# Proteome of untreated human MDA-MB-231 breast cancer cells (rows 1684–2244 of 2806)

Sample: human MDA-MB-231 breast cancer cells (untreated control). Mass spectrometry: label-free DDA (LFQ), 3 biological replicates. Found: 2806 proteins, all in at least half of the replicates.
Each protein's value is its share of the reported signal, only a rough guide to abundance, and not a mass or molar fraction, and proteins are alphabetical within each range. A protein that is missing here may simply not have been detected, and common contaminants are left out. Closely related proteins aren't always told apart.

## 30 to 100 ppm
Gene name,Description
ABHD11,sn-1-specific diacylglycerol lipase ABHD11
ABHD5,1-acylglycerol-3-phosphate O-acyltransferase ABHD5
ABI1,Abl interactor 1
ACAD8,"Isobutyryl-CoA dehydrogenase, mitochondrial"
ACOT2/ACOT1,"Acyl-coenzyme A thioesterase 2, mitochondrial"
ACOT7,Cytosolic acyl coenzyme A thioester hydrolase
ACY1,Aminoacylase-1
ADAM17,Disintegrin and metalloproteinase domain-containing protein 17
ADD1,Alpha-adducin
ADNP,Activity-dependent neuroprotector homeobox protein
ADRM1,Proteasomal ubiquitin receptor ADRM1
AGFG1,Arf-GAP domain and FG repeat-containing protein 1
AGRN,Agrin
AHCYL1/AHCYL2,S-adenosylhomocysteine hydrolase-like protein 1
AHNAK2,Protein AHNAK2
AIP,AH receptor-interacting protein
AK3,"GTP:AMP phosphotransferase AK3, mitochondrial"
AK4,"Adenylate kinase 4, mitochondrial"
ALDH6A1,"Methylmalonate-semialdehyde/malonate-semialdehyde dehydrogenase [acylating], mitochondrial"
ANKFY1,Rabankyrin-5
ANXA4,Annexin A4
AP3B1,AP-3 complex subunit beta-1
AP3D1,AP-3 complex subunit delta-1
AP3M1,AP-3 complex subunit mu-1
APEH,Acylamino-acid-releasing enzyme
APOL2,Apolipoprotein L2
APPL1,DCC-interacting protein 13-alpha
ARFIP1,Arfaptin-1
ARHGEF1,Rho guanine nucleotide exchange factor 1
ARMC10,Armadillo repeat-containing protein 10
ARRB1,Beta-arrestin-1
ATG3,Ubiquitin-like-conjugating enzyme ATG3
ATL2,Atlastin-2
ATP11C,Phospholipid-transporting ATPase IG
ATP2B4,Plasma membrane calcium-transporting ATPase 4
ATP6V0A1,V-type proton ATPase 116 kDa subunit a 1
ATP6V1G1/ATP6V1G2,V-type proton ATPase subunit G 1
ATRX,Transcriptional regulator ATRX
ATXN2L,Ataxin-2-like protein
AURKB,Aurora kinase B
BAD,Bcl2-associated agonist of cell death
BAG3,BAG family molecular chaperone regulator 3
BAG6,Large proline-rich protein BAG6
BAX,Apoptosis regulator BAX
BCAM,Basal cell adhesion molecule
BCS1L,Mitochondrial chaperone BCS1
BET1,BET1 homolog
BET1L,BET1-like protein
BLVRA,Biliverdin reductase A
BLVRB,Flavin reductase (NADPH)
BMS1,Ribosome biogenesis protein BMS1 homolog
BPNT1,"3'(2'),5'-bisphosphate nucleotidase 1"
BTF3,Transcription factor BTF3
BUD31,Protein BUD31 homolog
C12orf57,Protein C10
CACNA2D1,Voltage-dependent calcium channel subunit alpha-2/delta-1
CALD1,Caldesmon
CAPZA2,F-actin-capping protein subunit alpha-2
CBFB,Core-binding factor subunit beta
CD58,Lymphocyte function-associated antigen 3
CD96,T-cell surface protein tactile
CD99,CD99 antigen
CDC5L,Cell division cycle 5-like protein
CDK11B/CDK11A,Cyclin-dependent kinase 11B
CDV3,Protein CDV3 homolog
CELF2,CUGBP Elav-like family member 2
CENPB,Major centromere autoantigen B
CENPV,Centromere protein V
CHCHD2/CHCHD2P9,Coiled-coil-helix-coiled-coil-helix domain-containing protein 2
CHCHD4,Mitochondrial intermembrane space import and assembly protein 40
CHD1,Chromodomain-helicase-DNA-binding protein 1
CHMP5,Charged multivesicular body protein 5
CHP1,Calcineurin B homologous protein 1
CLASP2,CLIP-associating protein 2
CLNS1A,Methylosome subunit pICln
CLPTM1L,Lipid scramblase CLPTM1L
CLPX,"ATP-dependent clpX-like chaperone, mitochondrial"
CLTB,Clathrin light chain B
CMTM6,CKLF-like MARVEL transmembrane domain-containing protein 6
CNBP,CCHC-type zinc finger nucleic acid binding protein
CNNM3,Metal transporter CNNM3
CNPY4,Protein canopy homolog 4
COA6,Cytochrome c oxidase assembly factor 6 homolog
COIL,Coilin
COL6A1,Collagen alpha-1(VI) chain
COPG2,Coatomer subunit gamma-2
COPS3,COP9 signalosome complex subunit 3
COPS4,COP9 signalosome complex subunit 4
COPS6,COP9 signalosome complex subunit 6
COPS8,COP9 signalosome complex subunit 8
CPNE3,Copine-3
CPNE8,Copine-8
CPOX,"Oxygen-dependent coproporphyrinogen-III oxidase, mitochondrial"
CPSF1,Cleavage and polyadenylation specificity factor subunit 1
CPSF2,Cleavage and polyadenylation specificity factor subunit 2
CREB1,Cyclic AMP-responsive element-binding protein 1
CRK,Adapter molecule crk
CSDE1,Cold shock domain-containing protein E1
CST3,Cystatin-C
CSTB,Cystatin-B
CSTF3,Cleavage stimulation factor subunit 3
CTBP1,C-terminal-binding protein 1
CTSB,Cathepsin B
CTSL,Procathepsin L
CWC15,Spliceosome-associated protein CWC15 homolog
CXADR,Coxsackievirus and adenovirus receptor
CYP51A1,Lanosterol 14-alpha demethylase
DARS2,"Aspartate--tRNA ligase, mitochondrial"
DCAF13,DDB1- and CUL4-associated factor 13
DCTD,Deoxycytidylate deaminase
DDRGK1,DDRGK domain-containing protein 1
DDT/DDTL,D-dopachrome decarboxylase
DDX20,Probable ATP-dependent RNA helicase DDX20
DDX46,Probable ATP-dependent RNA helicase DDX46
DDX47,Probable ATP-dependent RNA helicase DDX47
DHODH,"Dihydroorotate dehydrogenase (quinone), mitochondrial"
DHRS1,Dehydrogenase/reductase SDR family member 1
DHRS7,Dehydrogenase/reductase SDR family member 7
DHRS7B,Dehydrogenase/reductase SDR family member 7B
DLG1,Disks large homolog 1
DNAJB6,DnaJ homolog subfamily B member 6
DNAJC7,DnaJ homolog subfamily C member 7
DNMBP,Dynamin-binding protein
DNTTIP2,Deoxynucleotidyltransferase terminal-interacting protein 2
DPP3,Dipeptidyl peptidase 3
DTYMK,Thymidylate kinase
DYNC1LI2,Cytoplasmic dynein 1 light intermediate chain 2
DYNLT1,Dynein light chain Tctex-type 1
ECSIT,"Evolutionarily conserved signaling intermediate in Toll pathway, mitochondrial"
EDC4,Enhancer of mRNA-decapping protein 4
EIF2A,Eukaryotic translation initiation factor 2A
EIF2B3,Translation initiation factor eIF2B subunit gamma
EIF2S2,Eukaryotic translation initiation factor 2 subunit 2
EIF3D,Eukaryotic translation initiation factor 3 subunit D
EIF3K,Eukaryotic translation initiation factor 3 subunit K
EIF3L,Eukaryotic translation initiation factor 3 subunit L
EIF5,Eukaryotic translation initiation factor 5
EMC7,Endoplasmic reticulum membrane protein complex subunit 7
ENG,Endoglin
EPB41L3,Band 4.1-like protein 3
EPN2,Epsin-2
EPS15,Epidermal growth factor receptor substrate 15
EPS15L1,Epidermal growth factor receptor substrate 15-like 1
ERBIN,Erbin
ERLEC1,Endoplasmic reticulum lectin 1
ESF1,ESF1 homolog
ETFDH,"Electron transfer flavoprotein-ubiquinone oxidoreductase, mitochondrial"
EXOC7,Exocyst complex component 7
EXOSC2,Exosome complex component RRP4
EXOSC5,Exosome complex component RRP46
EXOSC6,Exosome complex component MTR3
F11R,Junctional adhesion molecule A
FAM114A1,Protein NOXP20
FAM114A2,Protein FAM114A2
FAM136A,Protein FAM136A
FARSB,Phenylalanine--tRNA ligase beta subunit
FDPS,Farnesyl pyrophosphate synthase
FDXR,"NADPH:adrenodoxin oxidoreductase, mitochondrial"
FECH,"Ferrochelatase, mitochondrial"
FHL2,Four and a half LIM domains protein 2
FKBP3,Peptidyl-prolyl cis-trans isomerase FKBP3
FKBP7,Peptidyl-prolyl cis-trans isomerase FKBP7
FMNL1,Formin-like protein 1
FMR1,Fragile X messenger ribonucleoprotein 1
FNDC3B,Fibronectin type III domain-containing protein 3B
FOSL2,Fos-related antigen 2
FOXRED1,FAD-dependent oxidoreductase domain-containing protein 1
FSCN1,Fascin
FUBP1,Far upstream element-binding protein 1
GALE,UDP-glucose 4-epimerase
GAMT,Guanidinoacetate N-methyltransferase
GATAD2B,Transcriptional repressor p66-beta
GBE1,"1,4-alpha-glucan-branching enzyme"
GBF1,Golgi-specific brefeldin A-resistance guanine nucleotide exchange factor 1
GCDH,"Glutaryl-CoA dehydrogenase, mitochondrial"
GCN1,Stalled ribosome sensor GCN1
GEMIN4,Gem-associated protein 4
GGT1/GGT2P/GGT3P,Glutathione hydrolase 1 proenzyme
GID8,Glucose-induced degradation protein 8 homolog
GLCE,D-glucuronyl C5-epimerase
GLMP,Glycosylated lysosomal membrane protein
GLOD4,Glyoxalase domain-containing protein 4
GLRX,Glutaredoxin-1
GLRX5,"Glutaredoxin-related protein 5, mitochondrial"
GMFG,Glia maturation factor gamma
GNA13,Guanine nucleotide-binding protein subunit alpha-13
GOLGA5,Golgin subfamily A member 5
GOLM1,Golgi membrane protein 1
GOLPH3,Golgi phosphoprotein 3
GPC6,Glypican-6
GRB2,Growth factor receptor-bound protein 2
GRSF1,G-rich sequence factor 1
GSTP1,Glutathione S-transferase P
GTF2I,General transcription factor II-I
HARS1,"Histidine--tRNA ligase, cytoplasmic"
HDLBP,Vigilin
HERC4,Probable E3 ubiquitin-protein ligase HERC4
HGS,Hepatocyte growth factor-regulated tyrosine kinase substrate
HIBCH,"3-hydroxyisobutyryl-CoA hydrolase, mitochondrial"
HINT3,Adenosine 5'-monophosphoramidase HINT3
HMOX1,Heme oxygenase 1
HNRNPLL,Heterogeneous nuclear ribonucleoprotein L-like
HSPA4L,Heat shock 70 kDa protein 4L
HSPG2,Basement membrane-specific heparan sulfate proteoglycan core protein
IDH1,Isocitrate dehydrogenase [NADP] cytoplasmic
IDH3G,"Isocitrate dehydrogenase [NAD] subunit gamma, mitochondrial"
IFIT2,Interferon-induced protein with tetratricopeptide repeats 2
IGFBP4,Insulin-like growth factor-binding protein 4
IGSF8,Immunoglobulin superfamily member 8
ILK,Scaffold protein ILK
IMPA1,Inositol monophosphatase 1
IMPDH1,Inosine-5'-monophosphate dehydrogenase 1
IST1,IST1 homolog
ISY1,Pre-mRNA-splicing factor ISY1 homolog
ITGA6,Integrin alpha-6
ITGB4,Integrin beta-4
ITGB5,Integrin beta-5
ITPRID2,Protein ITPRID2
JAK1,Tyrosine-protein kinase JAK1
KDM3B,Lysine-specific demethylase 3B
KHDRBS3,"KH domain-containing, RNA-binding, signal transduction-associated protein 3"
KRI1,Protein KRI1 homolog
KYAT3,Kynurenine--oxoglutarate transaminase 3
L2HGDH,"L-2-hydroxyglutarate dehydrogenase, mitochondrial"
LACTB2,Endoribonuclease LACTB2
LAMB3,Laminin subunit beta-3
LAMC1,Laminin subunit gamma-1
LBR,Delta(14)-sterol reductase LBR
LEO1,RNA polymerase-associated protein LEO1
LGALS8,Galectin-8
LMAN2L,VIP36-like protein
LMF2,Lipase maturation factor 2
LMO7,LIM domain only protein 7
LRPAP1,Alpha-2-macroglobulin receptor-associated protein
LRRFIP1,Leucine-rich repeat flightless-interacting protein 1
LSM1,U6 snRNA-associated Sm-like protein LSm1
LSM4,U6 snRNA-associated Sm-like protein LSm4
LSS,Lanosterol synthase
LUC7L2/FMC1,Putative RNA-binding protein Luc7-like 2
LYAR,Cell growth-regulating nucleolar protein
MAP2K1,Dual specificity mitogen-activated protein kinase kinase 1
MAPK14,Mitogen-activated protein kinase 14
MAT2A,S-adenosylmethionine synthase isoform type-2
MAVS,Mitochondrial antiviral-signaling protein
MBD3,Methyl-CpG-binding domain protein 3
MBLAC2,Acyl-coenzyme A thioesterase MBLAC2
MCM3,DNA replication licensing factor MCM3
MCM4,DNA replication licensing factor MCM4
MCM5,DNA replication licensing factor MCM5
MCM6,DNA replication licensing factor MCM6
MCTS1,Malignant T-cell-amplified sequence 1
ME3,"NADP-dependent malic enzyme, mitochondrial"
METAP1,Methionine aminopeptidase 1
MFAP1,Microfibrillar-associated protein 1
MFN2,Mitofusin-2
MGAT2,"Alpha-1,6-mannosyl-glycoprotein 2-beta-N-acetylglucosaminyltransferase"
MGME1,Mitochondrial genome maintenance exonuclease 1
MIA3,Transport and Golgi organization protein 1 homolog
MICU2,"Calcium uptake protein 2, mitochondrial"
MMP14,Matrix metalloproteinase-14
MMS19,MMS19 nucleotide excision repair protein homolog
MOGS,Mannosyl-oligosaccharide glucosidase
MPRIP,Myosin phosphatase Rho-interacting protein
MRC2,C-type mannose receptor 2
MRPL19,Large ribosomal subunit protein bL19m
MRPL38,Large ribosomal subunit protein mL38
MRPL40,Large ribosomal subunit protein mL40
MRPL48,Large ribosomal subunit protein mL48
MRPL58,Large ribosomal subunit protein mL62
MRPS16,Small ribosomal subunit protein bS16m
MRPS26,Small ribosomal subunit protein mS26
MRPS28,Small ribosomal subunit protein bS1m
MRPS30,Large ribosomal subunit protein mL65
MRPS31,Small ribosomal subunit protein mS31
MRPS35,Small ribosomal subunit protein mS35
MSH2,DNA mismatch repair protein Msh2
MSH6,DNA mismatch repair protein Msh6
MSI2,RNA-binding protein Musashi homolog 2
MTA2,Metastasis-associated protein MTA2
MTREX,Exosome RNA helicase MTR4
MYG1,MYG1 exonuclease
MYH10,Myosin-10
MYO6,Unconventional myosin-VI
NAA10,N-alpha-acetyltransferase 10
NANS,N-acetylneuraminate-9-phosphate synthase
NARS1,"Asparagine--tRNA ligase, cytoplasmic"
NAT10,RNA cytidine acetyltransferase
NBAS,NBAS subunit of NRZ tethering complex
NBR1,Next to BRCA1 gene 1 protein
NCAPG,Condensin complex subunit 3
NCEH1,Neutral cholesterol ester hydrolase 1
NCKAP1,Nck-associated protein 1
NDUFA12,NADH dehydrogenase [ubiquinone] 1 alpha subcomplex subunit 12
NDUFA13,NADH dehydrogenase [ubiquinone] 1 alpha subcomplex subunit 13
NDUFA6,NADH dehydrogenase [ubiquinone] 1 alpha subcomplex subunit 6
NDUFA7,NADH dehydrogenase [ubiquinone] 1 alpha subcomplex subunit 7
NDUFAF4,NADH dehydrogenase [ubiquinone] 1 alpha subcomplex assembly factor 4
NDUFB7,NADH dehydrogenase [ubiquinone] 1 beta subcomplex subunit 7
NDUFS6,"NADH dehydrogenase [ubiquinone] iron-sulfur protein 6, mitochondrial"
NDUFV3,"NADH dehydrogenase [ubiquinone] flavoprotein 3, mitochondrial"
NFKB2,Nuclear factor NF-kappa-B p100 subunit
NGDN,Neuroguidin
NHERF1,Na(+)/H(+) exchange regulatory cofactor NHE-RF1
NIPSNAP2,Protein NipSnap homolog 2
NLE1,Notchless protein homolog 1
NLRC3,NLR family CARD domain-containing protein 3
NOL6,Nucleolar protein 6
NOP2,28S rRNA (cytosine(4447)-C(5))-methyltransferase
NOP53,Ribosome biogenesis protein NOP53
NOTCH2,Neurogenic locus notch homolog protein 2
NPC1,NPC intracellular cholesterol transporter 1
NT5DC3,5'-nucleotidase domain-containing protein 3
NUP188,Nucleoporin NUP188
NUP210,Nuclear pore membrane glycoprotein 210
NXF1,Nuclear RNA export factor 1
OCC1,Overexpressed in colon carcinoma 1 protein
ODR4,Protein odr-4 homolog
OGA,Protein O-GlcNAcase
OSBPL3,Oxysterol-binding protein-related protein 3
OSBPL8,Oxysterol-binding protein-related protein 8
P3H3,Prolyl 3-hydroxylase 3
P3H4,Endoplasmic reticulum protein SC65
P4HTM,Transmembrane prolyl 4-hydroxylase
PAF1,RNA polymerase II-associated factor 1 homolog
PAFAH1B3,Platelet-activating factor acetylhydrolase IB subunit alpha1
PAIP1,Polyadenylate-binding protein-interacting protein 1
PAK2,Serine/threonine-protein kinase PAK 2
PALLD,Palladin
PAPSS2,Bifunctional 3'-phosphoadenosine 5'-phosphosulfate synthase 2
PAWR,PRKC apoptosis WT1 regulator protein
PAXX,Protein PAXX
PDCD10,Programmed cell death protein 10
PDE12,"2',5'-phosphodiesterase 12"
PDS5A,Sister chromatid cohesion protein PDS5 homolog A
PEX14,Peroxisomal membrane protein PEX14
PEX19,Peroxisomal biogenesis factor 19
PFKL,"ATP-dependent 6-phosphofructokinase, liver type"
PGM2,Phosphopentomutase
PGM3,Phosphoacetylglucosamine mutase
PHC2,Polyhomeotic-like protein 2
PHF14,PHD finger protein 14
PHLDA1,Pleckstrin homology-like domain family A member 1
PIP4P2,"Type 2 phosphatidylinositol 4,5-bisphosphate 4-phosphatase"
PKN2,Serine/threonine-protein kinase N2
PKP4,Plakophilin-4
PLCB3,"1-phosphatidylinositol 4,5-bisphosphate phosphodiesterase beta-3"
PLD3,5'-3' exonuclease PLD3
PMPCA,Mitochondrial-processing peptidase subunit alpha
PMVK,Phosphomevalonate kinase
PNPLA2,Patatin-like phospholipase domain-containing protein 2
POFUT2,GDP-fucose protein O-fucosyltransferase 2
POGLUT1,Protein O-glucosyltransferase 1
POGZ,Pogo transposable element with ZNF domain
POLB,DNA polymerase beta
POLR2A,DNA-directed RNA polymerase II subunit RPB1
POLR2B,DNA-directed RNA polymerase II subunit RPB2
POLR2L,"DNA-directed RNA polymerases I, II, and III subunit RPABC5"
PON2,Serum paraoxonase/arylesterase 2
PPIC,Peptidyl-prolyl cis-trans isomerase C
PPIG,Peptidyl-prolyl cis-trans isomerase G
PPIL3,Peptidyl-prolyl cis-trans isomerase-like 3
PPM1G,Protein phosphatase 1G
PPP1R18,Phostensin
PPP2R2A,Serine/threonine-protein phosphatase 2A 55 kDa regulatory subunit B alpha isoform
PPP3CA,Protein phosphatase 3 catalytic subunit alpha
PPP6C,Serine/threonine-protein phosphatase 6 catalytic subunit
PPP6R3,Serine/threonine-protein phosphatase 6 regulatory subunit 3
PRC1,Protein regulator of cytokinesis 1
PREB,Guanine nucleotide-exchange factor SEC12
PRKAB1,5'-AMP-activated protein kinase subunit beta-1
PRKRA,Interferon-inducible double-stranded RNA-dependent protein kinase activator A
PRP4K,Serine/threonine-protein kinase PRP4 homolog
PRPF4,U4/U6 small nuclear ribonucleoprotein Prp4
PRPSAP2,Phosphoribosyl pyrophosphate synthase-associated protein 2
PRRC2C,Protein PRRC2C
PSIP1,PC4 and SFRS1-interacting protein
PSMA3,Proteasome subunit alpha type-3
PSMB5,Proteasome subunit beta type-5
PSMB7,Proteasome subunit beta type-7
PSMB8,Proteasome subunit beta type-8
PSMC1,26S proteasome regulatory subunit 4
PSMD6,26S proteasome non-ATPase regulatory subunit 6
PSME3,Proteasome activator complex subunit 3
PSPH,Phosphoserine phosphatase
PTBP3,Polypyrimidine tract-binding protein 3
PTCD3,Small ribosomal subunit protein mS39
PTER,N-acetyltaurine hydrolase
PTK7,Inactive tyrosine-protein kinase 7
PTPN12,Tyrosine-protein phosphatase non-receptor type 12
PTPN2,Tyrosine-protein phosphatase non-receptor type 2
PTPN23,Tyrosine-protein phosphatase non-receptor type 23
PUM3,Pumilio homolog 3
RAB11FIP5,Rab11 family-interacting protein 5
RAB13,Ras-related protein Rab-13
RAB23,Ras-related protein Rab-23
RAB34,Ras-related protein Rab-34
RAB3GAP1,Rab3 GTPase-activating protein catalytic subunit
RAB3GAP2,Rab3 GTPase-activating protein non-catalytic subunit
RAB5A,Ras-related protein Rab-5A
RAD23B,UV excision repair protein RAD23 homolog B
RALB,Ras-related protein Ral-B
RBFOX2,RNA binding protein fox-1 homolog 2
RBM10,RNA-binding protein 10
RBM17,Splicing factor 45
RBM22,Pre-mRNA-splicing factor RBM22
RBM4/RBM4B,RNA-binding protein 4
RBMS1/RBMS3,"RNA-binding motif, single-stranded-interacting protein 1"
RDH11,Retinol dehydrogenase 11
RDH13,Retinol dehydrogenase 13
RDH14,Retinol dehydrogenase 14
RFC2,Replication factor C subunit 2
RHOBTB3,Rho-related BTB domain-containing protein 3
RHOF,Rho-related GTP-binding protein RhoF
RHOT2,Mitochondrial Rho GTPase 2
RIC8A,Chaperone Ric-8A
RING1,E3 ubiquitin-protein ligase RING1
RIOX1,Ribosomal oxygenase 1
RMDN1,Regulator of microtubule dynamics protein 1
RNF149,E3 ubiquitin-protein ligase RNF149
RNPEP,Aminopeptidase B
RO60,RNA-binding protein RO60
RPAP3,RNA polymerase II-associated protein 3
RPL26/RPL26L1,Large ribosomal subunit protein uL24
RPL36AL/RPL36A,Ribosomal protein eL42-like
RPL37A,Large ribosomal subunit protein eL43
RPP30,Ribonuclease P protein subunit p30
RPRD1B,Regulation of nuclear pre-mRNA domain-containing protein 1B
RPS10/RPS10P5,Small ribosomal subunit protein eS10
RRP12,RRP12-like protein
RRP1B,Ribosomal RNA processing protein 1 homolog B
RSU1,Ras suppressor protein 1
RUFY1,RUN and FYVE domain-containing protein 1
S100P,Protein S100-P
SAMHD1,Deoxynucleoside triphosphate triphosphohydrolase SAMHD1
SAMM50,Sorting and assembly machinery component 50 homolog
SAR1B,Small COPII coat GTPase SAR1B
SARNP,SAP domain-containing ribonucleoprotein
SART1,U4/U6.U5 tri-snRNP-associated protein 1
SBDS,Ribosome maturation protein SBDS
SCIN,Scinderin
SCRN1,Secernin-1
SCYL1,N-terminal kinase-like protein
SDC4,Syndecan-4
SDF2,Stromal cell-derived factor 2
SEC23IP,SEC23-interacting protein
SERPINB6,Serpin B6
SERPINE1,Plasminogen activator inhibitor 1
SGPL1,Sphingosine-1-phosphate lyase 1
SH3GL1,Endophilin-A2
SH3KBP1,SH3 domain-containing kinase-binding protein 1
SLC1A4,Neutral amino acid transporter A
SLC25A10,Mitochondrial dicarboxylate carrier
SLC43A3,Equilibrative nucleobase transporter 1
SLU7,Pre-mRNA-splicing factor SLU7
SMARCB1,SWI/SNF-related matrix-associated actin-dependent regulator of chromatin subfamily B member 1
SMARCD2,SWI/SNF-related matrix-associated actin-dependent regulator of chromatin subfamily D member 2
SMC2,Structural maintenance of chromosomes protein 2
SMCHD1,Structural maintenance of chromosomes flexible hinge domain-containing protein 1
SMS,Spermine synthase
SNTB2,Beta-2-syntrophin
SNX1,Sorting nexin-1
SNX2,Sorting nexin-2
SNX4,Sorting nexin-4
SNX5,Sorting nexin-5
SORD,Sorbitol dehydrogenase
SORT1,Sortilin
SPAG9,C-Jun-amino-terminal kinase-interacting protein 4
SPECC1,Cytospin-B
SPR,Sepiapterin reductase
SPTLC1,Serine palmitoyltransferase 1
SRI,Sorcin
SRPRA,Signal recognition particle receptor subunit alpha
SRPRB,Signal recognition particle receptor subunit beta
STAG1,Cohesin subunit SA-1
STAG2,Cohesin subunit SA-2
STAM,Signal transducing adapter molecule 1
STAM2,Signal transducing adapter molecule 2
STAT1,Signal transducer and activator of transcription 1-alpha/beta
STK24,Serine/threonine-protein kinase 24
STK3,Serine/threonine-protein kinase 3
STRN,Striatin
STRN4,Striatin-4
STT3A,Dolichyl-diphosphooligosaccharide--protein glycosyltransferase subunit STT3A
STXBP1,Syntaxin-binding protein 1
SUGT1,Protein SGT1 homolog
SUMO1/SUMO1P1,Small ubiquitin-related modifier 1
SUPT5H,Transcription elongation factor SPT5
SUPV3L1,"ATP-dependent RNA helicase SUPV3L1, mitochondrial"
SYF2,Pre-mRNA-splicing factor SYF2
SYMPK,Symplekin
TACC1,Transforming acidic coiled-coil-containing protein 1
TACSTD2,Tumor-associated calcium signal transducer 2
TAP1,Antigen peptide transporter 1
TASOR,Protein TASOR
TAX1BP1,Tax1-binding protein 1
TBC1D15,TBC1 domain family member 15
TBCA,Tubulin-specific chaperone A
TBCE,Tubulin-specific chaperone E
TBL1XR1,F-box-like/WD repeat-containing protein TBL1XR1
TBRG4,FAST kinase domain-containing protein 4
TES,Testin
TFCP2,Alpha-globin transcription factor CP2
TGFBR2,TGF-beta receptor type-2
THBS1,Thrombospondin-1
THOC1,THO complex subunit 1
THOC3,THO complex subunit 3
THOC6,THO complex subunit 6
TIAL1,Nucleolysin TIAR
TIPRL,TIP41-like protein
TJP2,Tight junction protein 2
TMED1,Transmembrane emp24 domain-containing protein 1
TMEM106B,Transmembrane protein 106B
TMEM11,"Transmembrane protein 11, mitochondrial"
TMEM43,Transmembrane protein 43
TNFRSF21,Tumor necrosis factor receptor superfamily member 21
TOLLIP,Toll-interacting protein
TOM1L1,TOM1-like protein 1
TOMM34,Mitochondrial import receptor subunit TOM34
TOP1,DNA topoisomerase 1
TOR1A,Torsin-1A
TP53,Cellular tumor antigen p53
TPP1,Tripeptidyl-peptidase 1
TPRG1L,Tumor protein p63-regulated gene 1-like protein
TRIM25,E3 ubiquitin/ISG15 ligase TRIM25
TRIM32,E3 ubiquitin-protein ligase TRIM32
TSFM,"Elongation factor Ts, mitochondrial"
TSG101,Tumor susceptibility gene 101 protein
TVP23B/TVP23C,Golgi apparatus membrane protein TVP23 homolog B
TWF1,Twinfilin-1
TWF2,Twinfilin-2
TXNIP,Thioredoxin-interacting protein
TXNL1,Thioredoxin-like protein 1
U2SURP,U2 snRNP-associated SURP motif-containing protein
UBA3,NEDD8-activating enzyme E1 catalytic subunit
UBAP2L,Ubiquitin-associated protein 2-like
UBE2O,(E3-independent) E2 ubiquitin-conjugating enzyme
UBE4A,Ubiquitin conjugation factor E4 A
UBIAD1,UbiA prenyltransferase domain-containing protein 1
UBTF,Nucleolar transcription factor 1
UBXN4,UBX domain-containing protein 4
UPF1,Regulator of nonsense transcripts 1
USP10,Ubiquitin carboxyl-terminal hydrolase 10
UTP14A,U3 small nucleolar RNA-associated protein 14 homolog A
VAMP2,Vesicle-associated membrane protein 2
VBP1,Prefoldin subunit 3
VLDLR,Very low-density lipoprotein receptor
VPS26A,Vacuolar protein sorting-associated protein 26A
VPS29,Vacuolar protein sorting-associated protein 29
VPS45,Vacuolar protein sorting-associated protein 45
WDR3,WD repeat-containing protein 3
WDR5,WD repeat-containing protein 5
XAB2,Pre-mRNA-splicing factor SYF1
XRCC1,DNA repair protein XRCC1
YME1L1,ATP-dependent zinc metalloprotease YME1L1
ZC3H14,Zinc finger CCCH domain-containing protein 14
ZC3HAV1,Zinc finger CCCH-type antiviral protein 1
ZDHHC13,Palmitoyltransferase ZDHHC13
ZDHHC5,Palmitoyltransferase ZDHHC5
ZNF207,BUB3-interacting and GLEBS motif-containing protein ZNF207
ZNF326,DBIRD complex subunit ZNF326
ZNF428,Zinc finger protein 428